**CRISPRi of PP_0812 with PP_1769 in an isoprenol-producing Pseudomonas putida KT2440 strain**

This comparison covers a KT2440 strain engineered for isoprenol production in which CRISPR interference represses two host genes at once. One of them, PP_0812, is cyoA, the first gene of the operon for the cytochrome bo3 ubiquinol oxidase. The other, PP_1769, was nominated by the study's design process. Whole-cell protein was compared with the control strain by label-free mass spectrometry.

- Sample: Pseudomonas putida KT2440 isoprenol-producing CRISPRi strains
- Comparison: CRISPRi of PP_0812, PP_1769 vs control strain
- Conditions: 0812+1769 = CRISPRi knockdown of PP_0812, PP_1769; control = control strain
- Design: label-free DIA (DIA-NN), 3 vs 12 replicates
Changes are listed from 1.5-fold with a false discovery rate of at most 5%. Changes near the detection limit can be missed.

Of 1701 proteins tested, 23 were higher and 43 lower in “0812+1769” than in “control”.

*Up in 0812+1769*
2-aminoethylphosphonate--pyruvate transaminase (phnW): 8.2-fold; Sarcosine oxidase, putative (PP_3775): 7-fold; Pyrroline-5-carboxylate reductase (proC-1): 6.9-fold; Protein OrfX2/OrfX3/P47 domain-containing protein (PP_2006): 5.6-fold; Phosphonoacetaldehyde hydrolase (phnX): 5.6-fold; Beta-lactamase (ampC): 4.4-fold; ATP-binding protein (PP_3988): 4-fold; Response regulator (PP_2942): 3.2-fold; Helicase HerA central domain-containing protein (PP_4448): 3-fold; Acyl-CoA dehydrogenase family protein (PP_2793): 2.9-fold; O-acetylhomoserine sulfhydrylase (metY): 2.9-fold; DUF6285 domain-containing protein (PP_2792): 2.7-fold; Aminoglycoside phosphotransferase (PP_2791): 2.7-fold; Glucose-1-phosphate thymidylyltransferase (rmlA): 2.5-fold; Imelysin-like domain-containing protein (PP_0913): 2.5-fold; Glycosyl transferase, putative (PP_1786): 2.5-fold; Imelysin-like domain-containing protein (PP_0909): 2-fold; Succinic-semialdehyde dehydrogenase, putative (PP_2488): 1.9-fold; Arginine deiminase (arcA): 1.8-fold; Acetolactate synthase, catabolic, putative (PP_1157): 1.6-fold; Anthranilate synthase, component I (trpE): 1.6-fold; Ornithine carbamoyltransferase, catabolic (arcB): 1.5-fold; Iron ABC transporter, periplasmic iron-binding protein, putative (PP_4881): 1.5-fold.

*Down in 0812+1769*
Alkyl hydroperoxide reductase AhpD (PP_2422): 15-fold; Quinoprotein alcohol dehydrogenase PedE (pedE): 9.9-fold; Glycine dehydrogenase (decarboxylating) 1 (gcvP1): 7.8-fold; Prolyl oligopeptidase family protein (PP_0375): 7.4-fold; Aldehyde dehydrogenase family protein (PP_2680): 6.4-fold; Isocitrate lyase (aceA): 6.2-fold; DUF2059 domain-containing protein (PP_5160): 5.2-fold; Lipoyl synthase (lipA): 4.2-fold; Pyrroloquinoline-quinone synthase (pqqC): 3.6-fold; ABC-type transport auxiliary lipoprotein component domain-containing protein (PP_4911): 3.6-fold; N-acetyl-gamma-glutamyl-phosphate reductase 2 (argC2): 3.4-fold; Cytochrome o ubiquinol oxidase, subunit II (cyoA): 3.2-fold; Chemotaxis protein CheV (chev-2): 3.2-fold; Histidine kinase (phoQ): 2.8-fold; Methylmalonate-semialdehyde dehydrogenase (mmsA-1): 2.7-fold; DNA-binding response regulator (PP_2907): 2.6-fold; Hydrolase, isochorismatase family (PP_2233): 2.5-fold; Cytochrome o ubiquinol oxidase, subunit I (cyoB): 2.3-fold; Outer membrane protein H1 (oprH): 2.2-fold; Homocysteine S-methyltransferase family protein (PP_0658): 2.1-fold; Glycine cleavage system transcriptional repressor, putative (PP_1236): 2.1-fold; 2-ketogluconate kinase (kguK): 2-fold; Uncharacterized protein (PP_4738): 2-fold; UPF0337 protein PP_2059 (PP_2059): 2-fold; Succinyl-CoA ligase (sucD): 1.9-fold; Alginate biosynthesis negative regulator, serine protease AlgY (algY): 1.9-fold; Regulator of flagellation (PP_0837): 1.9-fold; Epimerase KguE, putative (PP_3379): 1.9-fold.
Succinate--CoA ligase [ADP-forming] subunit beta (sucC): 1.8-fold; DUF1654 domain-containing protein (PP_3901): 1.8-fold; Sugar ABC transporter, permease protein (PP_1016): 1.8-fold; Large ribosomal subunit protein uL22 (rplV): 1.7-fold; Acetolactate synthase, small subunit (ilvN): 1.7-fold; Glycerol kinase (glpK): 1.7-fold; Cell division protein FtsZ (ftsZ): 1.7-fold; Dihydrolipoyllysine-residue succinyltransferase component of 2-oxoglutarate dehydrogenase complex (kgdB): 1.7-fold; ATP-dependent Clp protease, ATP-binding subunit ClpA (clpA): 1.6-fold; GTPase Era (era): 1.6-fold; Porin B (oprB-1): 1.6-fold; Small ribosomal subunit protein uS14 (rpsN): 1.6-fold; 2-oxoglutarate dehydrogenase, E1 component (kgdA): 1.6-fold; Sugar ABC transporter, ATP-binding subunit (PP_1018): 1.5-fold; Large ribosomal subunit protein uL1 (rplA): 1.5-fold.

Cytochrome bo3 subunits CyoA and CyoB are lower, which fits repression of the cyo operon. The phosphonate-degrading enzymes PhnW and PhnX rise. PedE, PqqC and isocitrate lyase fall, as do the succinyl-CoA ligase subunits SucC and SucD.